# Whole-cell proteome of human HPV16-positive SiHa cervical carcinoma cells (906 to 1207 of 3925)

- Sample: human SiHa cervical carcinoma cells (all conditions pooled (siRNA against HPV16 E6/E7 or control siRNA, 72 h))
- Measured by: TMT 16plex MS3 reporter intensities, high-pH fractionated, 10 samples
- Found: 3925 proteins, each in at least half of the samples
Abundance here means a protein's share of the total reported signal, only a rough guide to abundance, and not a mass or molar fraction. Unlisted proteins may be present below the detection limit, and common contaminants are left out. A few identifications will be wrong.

ELOB [Q15370]: 0.017%; RAB6A [P20340]: 0.017%; RPL37A [P61513]: 0.017%; TMED9 [Q9BVK6]: 0.017%; TNPO1 [Q92973]: 0.017%; MKI67 [P46013]: 0.017%; GOLGA4 [Q13439]: 0.017%; CBX5 [P45973]: 0.017%; EDC4 [Q6P2E9]: 0.017%; TOMM70 [O94826]: 0.017%; ECPAS [Q5VYK3]: 0.017%; CRKL [P46109]: 0.017%; TMED7 [Q9Y3B3]: 0.017%; RCN1 [Q15293]: 0.016%; PSMD14 [O00487]: 0.016%; RO60 [P10155]: 0.016%.
CAPRIN1 [Q14444]: 0.016%; UPP1 [Q16831]: 0.016%; ATP2B1 [P20020]: 0.016%; SNX6 [Q9UNH7]: 0.016%; SEC31A [O94979]: 0.016%; MARCKSL1 [P49006]: 0.016%; TCEA1 [P23193]: 0.016%; KHDRBS1 [Q07666]: 0.016%; SEC23IP [Q9Y6Y8]: 0.016%; CLTA [P09496]: 0.016%; CDCP1 [Q9H5V8]: 0.016%; RPA1 [P27694]: 0.016%; DYNC1LI1 [Q9Y6G9]: 0.016%; EIF3H [O15372]: 0.016%; PGLS [O95336]: 0.016%; MTREX [P42285]: 0.016%.
RBM8A [Q9Y5S9]: 0.016%; NNT [Q13423]: 0.016%; PRKACA/PRKACB [P17612]: 0.016%; COPE [O14579]: 0.016%; ENAH [Q8N8S7]: 0.016%; SACM1L [Q9NTJ5]: 0.016%; MTA2 [O94776]: 0.016%; CSNK2A1/CSNK2A3 [P68400]: 0.016%; RPRD1B [Q9NQG5]: 0.016%; GAPVD1 [Q14C86]: 0.016%; GTPBP4 [Q9BZE4]: 0.016%; PEX19 [P40855]: 0.016%; SRM [P19623]: 0.016%; ADSL [P30566]: 0.016%; RCC1 [P18754]: 0.016%; EGFR [P00533]: 0.016%.
COX7A2 [P14406]: 0.016%; TNPO3 [Q9Y5L0]: 0.016%; GOLGA3 [Q08378]: 0.015%; IPO7 [O95373]: 0.015%; GEMIN5 [Q8TEQ6]: 0.015%; NSFL1C [Q9UNZ2]: 0.015%; ASCC3 [Q8N3C0]: 0.015%; DDX6 [P26196]: 0.015%; CLUH [O75153]: 0.015%; ADSS2 [P30520]: 0.015%; SCP2 [P22307]: 0.015%; LRRFIP1 [Q32MZ4]: 0.015%; BANF1 [O75531]: 0.015%; TSN [Q15631]: 0.015%; PFAS [O15067]: 0.015%; ATP5PD [O75947]: 0.015%.
SPART [Q8N0X7]: 0.015%; SRSF7 [Q16629]: 0.015%; SAP18 [O00422]: 0.015%; NUP50 [Q9UKX7]: 0.015%; SLC16A1 [P53985]: 0.015%; STUB1 [Q9UNE7]: 0.015%; HNRNPUL1 [Q9BUJ2]: 0.015%; CDKN2A [P42771]: 0.015%; CNOT1 [A5YKK6]: 0.015%; CYB5R3 [P00387]: 0.015%; SRSF10 [O75494]: 0.015%; CACYBP [Q9HB71]: 0.015%; HNRNPF [P52597]: 0.015%; ALDH2 [P05091]: 0.015%; JPT2 [Q9H910]: 0.015%; S100A13 [Q99584]: 0.015%.
UQCRQ [O14949]: 0.015%; REEP5 [Q00765]: 0.015%; RPS29 [P62273]: 0.015%; THOP1 [P52888]: 0.015%; COLGALT1 [Q8NBJ5]: 0.015%; PLOD3 [O60568]: 0.015%; ABCF1 [Q8NE71]: 0.015%; TFG [Q92734]: 0.015%; DHX30 [Q7L2E3]: 0.015%; MTHFD1L [Q6UB35]: 0.015%; MTHFD2 [P13995]: 0.015%; NMT1 [P30419]: 0.015%; SRP68 [Q9UHB9]: 0.015%; SDCBP [O00560]: 0.015%; ALDH3A2 [P51648]: 0.015%; GNAS [P63092]: 0.015%.
GPD2 [P43304]: 0.014%; IST1 [P53990]: 0.014%; TARDBP [Q13148]: 0.014%; P4HA1 [P13674]: 0.014%; MPST [P25325]: 0.014%; DCPS [Q96C86]: 0.014%; S100A16 [Q96FQ6]: 0.014%; VPS26A [O75436]: 0.014%; STT3B [Q8TCJ2]: 0.014%; RRM1 [P23921]: 0.014%; IKBIP [Q70UQ0]: 0.014%; SNW1 [Q13573]: 0.014%; GABARAPL2 [P60520]: 0.014%; PRPS1 [P60891]: 0.014%; SRP14 [P37108]: 0.014%; TJP1 [Q07157]: 0.014%.
CTBP2 [P56545]: 0.014%; SON [P18583]: 0.014%; CSNK1A1 [P48729]: 0.014%; ETF1 [P62495]: 0.014%; TOMM34 [Q15785]: 0.014%; STOM [P27105]: 0.014%; MPRIP [Q6WCQ1]: 0.014%; PREP [P48147]: 0.014%; ATP5PF [P18859]: 0.014%; PAPSS2 [O95340]: 0.014%; API5 [Q9BZZ5]: 0.014%; ATG7 [O95352]: 0.014%; ATP6V1B2 [P21281]: 0.014%; BAZ1B [Q9UIG0]: 0.014%; VDAC3 [Q9Y277]: 0.014%; RAP1GDS1 [P52306]: 0.014%.
LAMP1 [P11279]: 0.014%; TECR [Q9NZ01]: 0.014%; PSMD8 [P48556]: 0.014%; CLIC4 [Q9Y696]: 0.014%; HNRNPUL2 [Q1KMD3]: 0.014%; OSBP [P22059]: 0.014%; ZNF207 [O43670]: 0.014%; ATP6V1E1 [P36543]: 0.014%; NRDC [O43847]: 0.014%; RRP12 [Q5JTH9]: 0.014%; APEX1 [P27695]: 0.014%; BPNT1 [O95861]: 0.014%; NIT2 [Q9NQR4]: 0.014%; NUP133 [Q8WUM0]: 0.014%; HSD17B12 [Q53GQ0]: 0.014%; ABHD11 [Q8NFV4]: 0.014%.
PAFAH1B3 [Q15102]: 0.014%; LIMA1 [Q9UHB6]: 0.014%; GLOD4 [Q9HC38]: 0.014%; NUDT21 [O43809]: 0.014%; CLINT1 [Q14677]: 0.014%; ERP29 [P30040]: 0.014%; RTF1 [Q92541]: 0.014%; RBM25 [P49756]: 0.014%; TOR1AIP1 [Q5JTV8]: 0.013%; NUP214 [P35658]: 0.013%; FHOD1 [Q9Y613]: 0.013%; SRPRA [P08240]: 0.013%; UBE2V2 [Q15819]: 0.013%; HAT1 [O14929]: 0.013%; PFDN2 [Q9UHV9]: 0.013%; UBA3 [Q8TBC4]: 0.013%.
LMO7 [Q8WWI1]: 0.013%; AHSA1 [O95433]: 0.013%; PRRC2C [Q9Y520]: 0.013%; ARPC5 [O15511]: 0.013%; SMARCC2 [Q8TAQ2]: 0.013%; PTGFRN [Q9P2B2]: 0.013%; CHMP4B [Q9H444]: 0.013%; DNAJC9 [Q8WXX5]: 0.013%; HMGCS1 [Q01581]: 0.013%; PABPC4 [Q13310]: 0.013%; ZFR [Q96KR1]: 0.013%; GALNT2 [Q10471]: 0.013%; PDXK [O00764]: 0.013%; SCRIB [Q14160]: 0.013%; RHEB [Q15382]: 0.013%; PPP1R12A [O14974]: 0.013%.
CTNND1 [O60716]: 0.013%; SMS [P52788]: 0.013%; CSTF2/CSTF2T [P33240]: 0.013%; DNAJC7 [Q99615]: 0.013%; TFAM [Q00059]: 0.013%; GFPT2 [O94808]: 0.013%; UTRN [P46939]: 0.013%; DRAP1 [Q14919]: 0.013%; SMU1 [Q2TAY7]: 0.013%; MOB1B/MOB1A [Q7L9L4]: 0.013%; MYDGF [Q969H8]: 0.013%; EHD4 [Q9H223]: 0.013%; HACD2 [Q6Y1H2]: 0.013%; IDH3B [O43837]: 0.013%; PGM3 [O95394]: 0.013%; PEA15 [Q15121]: 0.013%.
EBNA1BP2 [Q99848]: 0.013%; DNAJB11 [Q9UBS4]: 0.013%; WDR3 [Q9UNX4]: 0.013%; C19orf53 [Q9UNZ5]: 0.013%; THOC2 [Q8NI27]: 0.013%; TIAL1 [Q01085]: 0.013%; PTPN11 [Q06124]: 0.013%; ZMPSTE24 [O75844]: 0.013%; IPO4 [Q8TEX9]: 0.012%; SEC11A [P67812]: 0.012%; ATP5F1E/ATP5F1EP2 [P56381]: 0.012%; UFL1 [O94874]: 0.012%; SRSF5 [Q13243]: 0.012%; EIF2B1 [Q14232]: 0.012%; MVP [Q14764]: 0.012%; WDR12 [Q9GZL7]: 0.012%.
HK2 [P52789]: 0.012%; PPA2 [Q9H2U2]: 0.012%; FN1 [P02751]: 0.012%; EIF4A2 [Q14240]: 0.012%; SRSF3 [P84103]: 0.012%; ARL6IP1 [Q15041]: 0.012%; RAD50 [Q92878]: 0.012%; SAFB [Q15424]: 0.012%; KPNA3 [O00505]: 0.012%; HEXA [P06865]: 0.012%; TM9SF4 [Q92544]: 0.012%; WDR82 [Q6UXN9]: 0.012%; CMPK1 [P30085]: 0.012%; DFFA [O00273]: 0.012%; AGK [Q53H12]: 0.012%; ESD [P10768]: 0.012%.
FUS [P35637]: 0.012%; DNAJB1 [P25685]: 0.012%; PSMD9 [O00233]: 0.012%; UQCRB [P14927]: 0.012%; KDM1A [O60341]: 0.012%; HSPA4L [O95757]: 0.012%; TRIM25 [Q14258]: 0.012%; AMPD2 [Q01433]: 0.012%; SEPTIN11 [Q9NVA2]: 0.012%; IPO9 [Q96P70]: 0.012%; PAF1 [Q8N7H5]: 0.012%; UCHL3 [P15374]: 0.012%; ZC3HAV1 [Q7Z2W4]: 0.012%; FAF2 [Q96CS3]: 0.012%; ANXA4 [P09525]: 0.012%; AKR1A1 [P14550]: 0.012%.
SARNP [P82979]: 0.012%; PTK2 [Q05397]: 0.012%; WDR43 [Q15061]: 0.012%; CYFIP1/CYFIP2 [Q7L576]: 0.012%; EPB41L1 [Q9H4G0]: 0.012%; DNM1L [O00429]: 0.011%; MSH6 [P52701]: 0.011%; CSRP1 [P21291]: 0.011%; SH3GLB1 [Q9Y371]: 0.011%; AP3D1 [O14617]: 0.011%; BOP1 [Q14137]: 0.011%; CDC5L [Q99459]: 0.011%; SF3B5 [Q9BWJ5]: 0.011%; MCCC2 [Q9HCC0]: 0.011%; STK26 [Q9P289]: 0.011%; M6PR [P20645]: 0.011%.
HIBADH [P31937]: 0.011%; MOSPD2 [Q8NHP6]: 0.011%; SAE1 [Q9UBE0]: 0.011%; LAMB1 [P07942]: 0.011%; ZC3H15 [Q8WU90]: 0.011%; SF3B6 [Q9Y3B4]: 0.011%; GGCT [O75223]: 0.011%; CPOX [P36551]: 0.011%; CAPZA2 [P47755]: 0.011%; OGFOD1 [Q8N543]: 0.011%; SART1 [O43290]: 0.011%; FTSJ3 [Q8IY81]: 0.011%; GPRC5A [Q8NFJ5]: 0.011%; NOC3L [Q8WTT2]: 0.011%; TP53I3 [Q53FA7]: 0.011%; DIABLO [Q9NR28]: 0.011%.
WDR70 [Q9NW82]: 0.011%; ACACA [Q13085]: 0.011%; DTYMK [P23919]: 0.011%; TNKS1BP1 [Q9C0C2]: 0.011%; TSR1 [Q2NL82]: 0.011%; PCNP [Q8WW12]: 0.011%; PSPH [P78330]: 0.011%; DOCK7 [Q96N67]: 0.011%; SNX2 [O60749]: 0.011%; PTTG1IP [P53801]: 0.011%; COMT [P21964]: 0.011%; AKR1C3/AKR1C1/AKR1C2 [P42330]: 0.011%; ACTR1A [P61163]: 0.011%; SERPINB9 [P50453]: 0.011%; GTF2F2 [P13984]: 0.011%; ENOPH1 [Q9UHY7]: 0.011%.
HEATR3 [Q7Z4Q2]: 0.011%; PLCB3 [Q01970]: 0.011%; SCFD1 [Q8WVM8]: 0.011%; L1CAM [P32004]: 0.011%; ABCD3 [P28288]: 0.011%; COPS6 [Q7L5N1]: 0.011%; YBX3 [P16989]: 0.011%; PES1 [O00541]: 0.011%; PDS5B [Q9NTI5]: 0.011%; PSMD12 [O00232]: 0.011%; BZW2 [Q9Y6E2]: 0.011%; HNRNPLL [Q8WVV9]: 0.011%; XRN2 [Q9H0D6]: 0.011%; GSDMD [P57764]: 0.011%.